Title: Oryza sativa Os02g0245100 (Peroxin-7) [Q0E2F5]

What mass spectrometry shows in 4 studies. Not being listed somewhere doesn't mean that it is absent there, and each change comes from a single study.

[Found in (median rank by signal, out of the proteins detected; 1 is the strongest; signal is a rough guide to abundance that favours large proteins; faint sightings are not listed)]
leaf  no. 3000 of 7500 (3 studies, 2200 to 4600)
seed  no. 3200 of 6000 (1 study)
shoot  no. 2800 of 4300 (1 study)
shoot (Oryza sativa with Rhizoctonia solani)  no. 2900 of 4300 (1 study)

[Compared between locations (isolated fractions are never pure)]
seed vs leaf [Oryza sativa]: 1.8× lower (n=3)